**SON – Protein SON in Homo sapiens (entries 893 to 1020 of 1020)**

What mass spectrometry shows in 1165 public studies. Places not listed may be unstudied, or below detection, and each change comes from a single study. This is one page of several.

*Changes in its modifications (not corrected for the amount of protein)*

* S154 phosphorylation (P18583): human PANC-1 pancreatic carcinoma cells | vvDD-IL2 vaccinia virus infection vs mock | 1.9x lower (n=4)
* S154 phosphorylation (P18583): human retinal pigment epithelial cells | okadaic acid vs untreated | 1.4x higher (n=3)
* S154 phosphorylation (P18583): human U251 glioblastoma cells | 10 µM ALGERNON (72 h) vs untreated | 2.1x higher (n=4)
* S1556 phosphorylation (P18583): human primary CD8+ T cells | prostaglandin E2 vs untreated | 5.1x higher (n=5)
* S1556 phosphorylation (P18583): human foreskin fibroblast HFF-1 cells | monkeypox virus infection (24 h) vs mock | 1.8x higher (n=5)
* S1556 phosphorylation (P18583): human HMEC-1 microvascular endothelial cells | cardiac progenitor cell EVs (30 min) vs PBS | 1.7x higher (n=3)
* S1556 phosphorylation (P18583): human OE19 oesophageal adenocarcinoma cells | lapatinib (24 h) vs DMSO | 2.4x lower (n=3)
* S1556 phosphorylation (P18583): human OVCAR5 ovarian cancer cells | cisplatin for 24 h vs untreated, V5-CT45 cells | 1.6x lower (n=4)
* S1556 phosphorylation (P18583): human SW-480 colorectal adenocarcinoma cells | LB-100 (4 µM, 12 h) vs untreated | 2.1x lower (n=4)
* S1570 phosphorylation (P18583): human BL-2 Burkitt lymphoma cells | 30 min anti-IgM stimulation vs unstimulated, both with DMSO solvent | 1.6x lower (n=2)
* S1570 phosphorylation (P18583): human pancreatic ductal adenocarcinoma cells | copanlisib (24 h) vs vehicle control (24 h) | 2.5x lower (n=3)
* S1570 phosphorylation (P18583): human pancreatic ductal adenocarcinoma cells | copanlisib plus subasumstat (24 h) vs vehicle control (24 h) | 2.7x lower (n=3)
* S1570 phosphorylation (P18583): human RPE1 epithelial cells | DYRK1B-SFB overexpression (doxycycline, 36 h) vs DYRK1B control line | 6.4x lower (n=2)
* S1570 phosphorylation (P18583): human RPE-1 retinal pigment epithelial cells | DYRK1A(WT)-SFB overexpression vs parental | 2.7x lower (n=4)
* S1570 phosphorylation (P18583): human RPE-1 retinal pigment epithelial cells | kinase-dead DYRK1A(K188R)-SFB vs wild-type DYRK1A-SFB overexpression | 2.8x higher (n=4)
* S1570 phosphorylation (P18583): human pluripotent stem cells differentiating into cerebral organoids | 8 days vs 0 min of differentiation | 1.5x lower (n=4)
* S160 phosphorylation (P18583): human cardiac myocytes (HCM) in culture | 10% serum (10 min) vs untreated | 2.8x higher (n=4)
* S1697 phosphorylation (P18583): human OE19 oesophageal adenocarcinoma cells | lapatinib (24 h) vs DMSO | 3.4x lower (n=3)
* S1697 phosphorylation (P18583): human OVCAR5 ovarian cancer cells | cisplatin for 24 h vs untreated, V5-CT45 cells | 1.5x lower (n=4)
* S1697 phosphorylation (P18583): differentiated human SGBS adipocytes at day 12 | 2 µM rosiglitazone vs solvent control | 1.5x higher (n=4)
* S1697 phosphorylation (P18583): human skin-derived mast cells cultured from skin | SCF (30 min) vs untreated | 2.2x higher (n=3)
* S1697 phosphorylation (P18583): human skin-derived mast cells cultured from foreskin tissue | SCF (30 min) vs untreated | 2.2x higher (n=3)
* S1759 phosphorylation (P18583): human MIA PaCa-2 cells | 10% serum (10 min) vs untreated | 7.3x lower (n=4)
* S1759 phosphorylation (P18583): human PANC-1 pancreatic carcinoma cells | vvDD-IL2 vaccinia virus infection vs mock | 1.4x higher (n=4)
* S1769 phosphorylation (P18583): human 5637 bladder cancer cells | hypoxia and glucose deprivation vs normoxia and glucose-replete | 3.9x lower (n=3)
* S1769 phosphorylation (P18583): human HCT116 cells | Salmonella infection (30 min) vs uninfected | 2x lower (n=3)
* S1769 phosphorylation (P18583): human HCT116 cells | Salmonella infection for 2 h vs 30 min | 1.6x higher (n=3)
* S1769 phosphorylation (P18583): human PANC-1 pancreatic carcinoma cells | vvDD-IL2 vaccinia virus infection vs mock | 1.5x lower (n=4)
* S1769 phosphorylation (P18583): human retinal pigment epithelial cells | USP7 inhibitor (2 h) vs untreated | 1.3x lower (n=3)
* S1769 phosphorylation (P18583): human retinal pigment epithelial cells | USP7 inhibitor (4 h) vs untreated | 1.4x lower (n=2)
* S1769 phosphorylation (P18583): differentiated human SGBS adipocytes at day 12 vs human SGBS preadipocytes | differentiated adipocytes (solvent) vs preadipocytes | 2.6x lower (n=4)
* S1769 phosphorylation (P18583): human pluripotent stem cells differentiating into cerebral organoids | 4 days vs 0 min of differentiation | 1.6x higher (n=4)
* S1769 phosphorylation (P18583): human pluripotent stem cells differentiating into cerebral organoids | 8 days vs 0 min of differentiation | 1.5x higher (n=4)
* S1769 phosphorylation (P18583): human T24 bladder cancer cells | hypoxia and glucose deprivation vs normoxia and glucose-replete | 2x lower (n=3)
* S1780 phosphorylation (P18583): human PANC-1 pancreatic carcinoma cells | vvDD-IL2 vaccinia virus infection vs mock | 1.4x lower (n=4)
* S1782 phosphorylation (P18583): human D425 medulloblastoma cells | bFGF (50 ng/ml, 5 min) vs PBS, both with DMSO pretreatment | 1.4x lower (n=3)
* S1782 phosphorylation (P18583): human D425 medulloblastoma cells | bFGF (50 ng/ml, 5 min) vs PBS, both with Prostetin pretreatment | 1.4x lower (n=3)
* S1782 phosphorylation (P18583): human PANC-1 pancreatic carcinoma cells | vvDD-IL2 vaccinia virus infection vs mock | 1.5x lower (n=4)
* S1783 phosphorylation (P18583): human PANC-1 pancreatic carcinoma cells | vvDD-IL2 vaccinia virus infection vs mock | 1.5x lower (n=4)
* S1831 and/or S1832 phosphorylation (P18583): human retinal pigment epithelial cells | USP7 inhibitor (4 h) vs untreated | 1.4x lower (n=2)
* S1909 phosphorylation (P18583): human PANC-1 pancreatic carcinoma cells | vvDD-IL2 vaccinia virus infection vs mock | 1.7x higher (n=4)
* S1948 phosphorylation (P18583): human A549-ACE2 cells | SARS-CoV-2 infection (24 h) vs mock | 2.2x lower (n=3)
* S1948 phosphorylation (P18583): human foreskin fibroblast HFF-1 cells | monkeypox virus infection (24 h) vs mock | 2.5x lower (n=5)
* S1948 phosphorylation (P18583): human OVCAR5 ovarian cancer cells | cisplatin for 24 h vs untreated, V5 control cells | 3.1x higher (n=4)
* S1948 phosphorylation (P18583): human OVCAR5 ovarian cancer cells | cisplatin for 24 h vs untreated, V5-CT45 cells | 3x higher (n=4)
* S1948 phosphorylation (P18583): differentiated human SGBS adipocytes at day 12 | 2 µM rosiglitazone vs solvent control | 12x higher (n=4)
* S1948 phosphorylation (P18583): differentiated human SGBS adipocytes at day 12 vs human SGBS preadipocytes | differentiated adipocytes (solvent) vs preadipocytes | quantified only in solvent (n=4)
* S1950 phosphorylation (P18583): human A549-ACE2 cells | SARS-CoV-2 infection (24 h) vs mock | 2.1x lower (n=3)
* S1950 phosphorylation (P18583): human OVCAR5 ovarian cancer cells | cisplatin for 24 h vs untreated, V5 control cells | 4.4x higher (n=4)
* S1950 phosphorylation (P18583): human OVCAR5 ovarian cancer cells | cisplatin for 24 h vs untreated, V5-CT45 cells | 4.4x higher (n=4)
* S1950 phosphorylation (P18583): human OVCAR-8 ovarian cancer cells | brigatinib (2.5 µM, 1 h) vs untreated | 1.7x higher (n=3)
* S1950 and/or S1952 phosphorylation (P18583): human foreskin fibroblast HFF-1 cells | monkeypox virus infection (24 h) vs mock | 2.3x lower (n=5)
* S1952 phosphorylation (P18583): human A549 cells | HBSS starvation (1 h) vs fed DMEM | 1.9x lower (n=6)
* S1952 phosphorylation (P18583): human A549-ACE2 cells | SARS-CoV-2 infection (24 h) vs mock | 2.2x lower (n=3)
* S1952 phosphorylation (P18583): human MIA PaCa-2 pancreatic cancer cells grown in 3D ultra-low adherence culture | ARS-1620 (24 h) vs DMSO | 3.7x higher (n=3)
* S1952 phosphorylation (P18583): human MM.1S multiple myeloma cells | 18 nM carfilzomib (24 h) vs DMSO | 27x higher (n=3)
* S1952 phosphorylation (P18583): human MM.1S multiple myeloma cells | z-VAD-FMK added to carfilzomib vs carfilzomib alone | 12x lower (n=3)
* S1952 phosphorylation (P18583): human OVCAR5 ovarian cancer cells | cisplatin for 24 h vs untreated, V5 control cells | 3.1x higher (n=4)
* S1952 phosphorylation (P18583): human OVCAR5 ovarian cancer cells | cisplatin for 24 h vs untreated, V5-CT45 cells | 3x higher (n=4)
* S1952 phosphorylation (P18583): human pluripotent stem cells differentiating into cerebral organoids | 1 day vs 0 min of differentiation | 1.6x lower (n=4)
* S1952 phosphorylation (P18583): human pluripotent stem cells differentiating into cerebral organoids | 4 days vs 0 min of differentiation | 2.5x lower (n=4)
* S1952 phosphorylation (P18583): human pluripotent stem cells differentiating into cerebral organoids | 8 days vs 0 min of differentiation | 1.9x lower (n=4)
* S1952 phosphorylation (P18583): human SW837 colorectal cancer cells | MRTX1257 (72 h) vs DMSO | 4.1x higher (n=4)
* S1954 phosphorylation (P18583): human PANC-1 pancreatic carcinoma cells | vvDD-IL2 vaccinia virus infection vs mock | 1.3x higher (n=4)
* S2009 phosphorylation (P18583): human 59M ovarian cancer cells | CT45 siRNA vs control siRNA, untreated | 5x higher (n=4)
* S2009 phosphorylation (P18583): human Jurkat T cells | activation for 15 min vs unstimulated | 1.9x higher (n=3)
* S2009 phosphorylation (P18583): human Jurkat T cells | activation for 6 h vs unstimulated | 2.9x higher (n=3)
* S2009 phosphorylation (P18583): human OVCAR5 ovarian cancer cells | cisplatin for 24 h vs untreated, V5-CT45 cells | 2.5x higher (n=4)
* S2009 and/or S2011 and/or S2013 phosphorylation (P18583): differentiated human SGBS adipocytes at day 12 | 2 µM rosiglitazone vs solvent control | quantified only in solvent (n=4)
* S2009 and/or S2011 and/or S2013 phosphorylation (P18583): differentiated human SGBS adipocytes at day 12 vs human SGBS preadipocytes | differentiated adipocytes (solvent) vs preadipocytes | 8.5x lower (n=4)
* S2009 and/or S2013 phosphorylation (P18583): human retinal pigment epithelial cells | okadaic acid vs untreated | 2.1x lower (n=3)
* S2011 phosphorylation (P18583): human A549 cells | HBSS starvation (1 h) vs fed DMEM | 1.9x lower (n=6)
* S2011 phosphorylation (P18583): human Jurkat T cells | activation for 15 min vs unstimulated | 1.8x higher (n=3)
* S2011 phosphorylation (P18583): human Jurkat T cells | activation for 6 h vs unstimulated | 2.6x higher (n=3)
* S2011 and/or S2013 phosphorylation (P18583): human 59M ovarian cancer cells | CT45 siRNA vs control siRNA, untreated | 3.6x higher (n=4)
* S2013 phosphorylation (P18583): human HCT116 cells | Salmonella infection for 2 h vs 30 min | 1.5x higher (n=3)
* S2013 phosphorylation (P18583): human foreskin fibroblast HFF-1 cells | monkeypox virus infection (24 h) vs mock | 1.9x lower (n=5)
* S2013 phosphorylation (P18583): human Jurkat T cells | activation for 15 min vs unstimulated | 1.8x higher (n=3)
* S2013 phosphorylation (P18583): human Jurkat T cells | activation for 6 h vs unstimulated | 2.6x higher (n=3)
* S2013 phosphorylation (P18583): human MM.1S multiple myeloma cells | z-VAD-FMK added to carfilzomib vs carfilzomib alone | 5.7x lower (n=3)
* S2013 phosphorylation (P18583): human OVCAR5 ovarian cancer cells | cisplatin for 24 h vs untreated, V5 control cells | 2.3x higher (n=4)
* S2013 phosphorylation (P18583): human OVCAR5 ovarian cancer cells | cisplatin for 24 h vs untreated, V5-CT45 cells | 2.5x higher (n=4)
* S2013 phosphorylation (P18583): human pluripotent stem cells differentiating into cerebral organoids | 1 day vs 0 min of differentiation | 1.6x lower (n=4)
* S2013 phosphorylation (P18583): human pluripotent stem cells differentiating into cerebral organoids | 8 days vs 0 min of differentiation | 2.2x lower (n=4)
* S2013 phosphorylation (P18583): human SW837 colorectal cancer cells | MRTX1257 (24 h) vs DMSO | 2.3x higher (n=4)
* S2013 phosphorylation (P18583): human SW837 colorectal cancer cells | MRTX1257 (72 h) vs DMSO | 4.8x higher (n=4)
* S2029 and/or S2031 phosphorylation (P18583): differentiated human SGBS adipocytes at day 12 vs human SGBS preadipocytes | differentiated adipocytes (solvent) vs preadipocytes | 6.4x higher (n=4)
* S2129 phosphorylation (P18583): differentiated human SGBS adipocytes at day 12 | 2 µM rosiglitazone vs solvent control | 1.6x higher (n=4)
* S2181 phosphorylation (P18583): human OVCAR5 ovarian cancer cells | cisplatin for 24 h vs untreated, V5 control cells | 2.9x lower (n=4)
* S2181 phosphorylation (P18583): human OVCAR5 ovarian cancer cells | cisplatin for 24 h vs untreated, V5-CT45 cells | 2.7x lower (n=4)
* S2238 phosphorylation (P18583): human BL-2 Burkitt lymphoma cells | 30 min anti-IgM stimulation vs unstimulated, both with DMSO solvent | 1.9x higher (n=2)
* S2238 phosphorylation (P18583): human cardiac myocytes (HCM) in culture | 10% serum (10 min) vs untreated | 1.7x higher (n=4)
* S2238 phosphorylation (P18583): human DLD-1 cells | 10% serum (10 min) vs untreated | 2.5x higher (n=4)
* S278 phosphorylation (P18583): human OVCAR5 ovarian cancer cells | cisplatin for 24 h vs untreated, V5-CT45 cells | quantified only in CT45 cisplatin 24h (n=4)
* S283 phosphorylation (P18583): human foreskin fibroblast HFF-1 cells | monkeypox virus infection (24 h) vs mock | 1.6x higher (n=5)
* S283 phosphorylation (P18583): human Jurkat T cells | activation for 6 h vs unstimulated | 1.8x lower (n=3)
* S283 phosphorylation (P18583): human OVCAR5 ovarian cancer cells | cisplatin for 24 h vs untreated, V5-CT45 cells | 2.2x lower (n=4)
* S283 phosphorylation (P18583): human retinal pigment epithelial cells | USP7 inhibitor (4 h) vs untreated | 1.7x higher (n=2)
* S283 phosphorylation (P18583): human RPE1 epithelial cells | DYRK1B-SFB overexpression (doxycycline, 36 h) vs DYRK1B control line | 1.4x higher (n=2)
* S283 phosphorylation (P18583): human RPE-1 retinal pigment epithelial cells | DYRK1A(WT)-SFB overexpression vs parental | 1.7x higher (n=4)
* S283 phosphorylation (P18583): human RPE-1 retinal pigment epithelial cells | kinase-dead DYRK1A(K188R)-SFB vs wild-type DYRK1A-SFB overexpression | 2.1x lower (n=4)
* S283 phosphorylation (P18583): human skin-derived mast cells cultured from skin | SCF (30 min) vs untreated | 1.5x lower (n=3)
* S283 phosphorylation (P18583): human skin-derived mast cells cultured from foreskin tissue | SCF (30 min) vs untreated | 1.5x lower (n=3)
* S354 phosphorylation (P18583): human pancreatic ductal adenocarcinoma cells | copanlisib plus subasumstat (24 h) vs vehicle control (24 h) | 2.1x lower (n=3)
* S910 phosphorylation (P18583): human PANC-1 pancreatic carcinoma cells | vvDD-IL2 vaccinia virus infection vs mock | 1.4x lower (n=4)
* S910 phosphorylation (P18583): differentiated human SGBS adipocytes at day 12 vs human SGBS preadipocytes | differentiated adipocytes (solvent) vs preadipocytes | quantified only in preadipocytes (n=4)
* S94 phosphorylation (P18583): human BL-2 Burkitt lymphoma cells | 30 min anti-IgM stimulation vs unstimulated, both with DMSO solvent | 2.2x higher (n=2)
* S94 phosphorylation (P18583): human cardiac myocytes (HCM) in culture | 10% serum (10 min) vs untreated | 2.3x higher (n=4)
* S94 phosphorylation (P18583): human DLD-1 cells | 10% serum (10 min) vs untreated | 2.2x higher (n=4)
* S94 phosphorylation (P18583): human HaCaT cells | 10% serum (10 min) vs untreated | 1.9x higher (n=4)
* S94 phosphorylation (P18583): human liver cancer cells | PIM3 overexpression vs control | 1.9x lower (n=3)
* S94 phosphorylation (P18583): human MCF-7 breast cancer cells | FGF4 (1 h) vs untreated | 2.4x higher (n=3)
* S94 phosphorylation (P18583): human OVCAR5 ovarian cancer cells | cisplatin for 24 h vs untreated, V5-CT45 cells | quantified only in CT45 untreated (n=4)
* S94 phosphorylation (P18583): differentiated human SGBS adipocytes at day 12 | 2 µM rosiglitazone vs solvent control | 1.8x lower (n=4)
* S94 phosphorylation (P18583): CMAS knockout THP-1 macrophages stimulated with LPS | lipid-tethered Siglec-9 glycopolypeptide vs vehicle, both with LPS for 5 min | 2x higher (n=3)
* S966 phosphorylation (P18583): human BT-474 cells | 10% serum (10 min) vs untreated | 3.3x lower (n=4)
* S998 phosphorylation (P18583): human cardiac myocytes (HCM) in culture | 10% serum (10 min) vs untreated | 5.9x lower (n=4)
* T1555 phosphorylation (P18583): human retinal pigment epithelial cells | USP7 inhibitor (2 h) vs untreated | 2x lower (n=3)
* T1555 phosphorylation (P18583): human retinal pigment epithelial cells | USP7 inhibitor (4 h) vs untreated | 2x lower (n=2)
* T1555 phosphorylation (P18583): human RPE-1 retinal pigment epithelial cells | kinase-dead DYRK1A(K188R)-SFB vs wild-type DYRK1A-SFB overexpression | 2.2x lower (n=4)
* T282 phosphorylation (P18583): human retinal pigment epithelial cells | USP7 inhibitor (4 h) vs untreated | 1.5x higher (n=2)
* T959 phosphorylation (P18583): human NCI-H358 lung cancer cells | MRTX1257 (24 h) vs DMSO | 1.4x higher (n=4)
* T959 phosphorylation (P18583): human WTC11 induced pluripotent stem cells in pluripotency medium | hypertonic shock for 5 min vs untreated control | 4.3x higher (n=4)
* Y1790 phosphotyrosine (P18583): human TMD8 lymphoma cells expressing BTK | BTK L528W vs wild-type BTK, both DMSO-treated | 1.8x higher (n=2)
* Y1790 phosphotyrosine (P18583): human TMD8 lymphoma cells expressing BTK | pirtobrutinib vs DMSO in wild-type BTK cells | 1.6x higher (n=2)
* Y1790 phosphotyrosine (P18583): human TMD8 lymphoma cells expressing BTK | pirtobrutinib vs DMSO in BTK L528W cells | 1.4x higher (n=3)
* Y2192 phosphotyrosine (P18583): human TMD8 lymphoma cells expressing BTK | BTK L528W vs wild-type BTK, both DMSO-treated | 1.4x higher (n=2)
* Y956 tyrosine phosphorylation (P18583): human HBL1 B-cell lymphoma cells | CSK inhibitor (120 min) vs DMSO | 2.3x higher (n=3)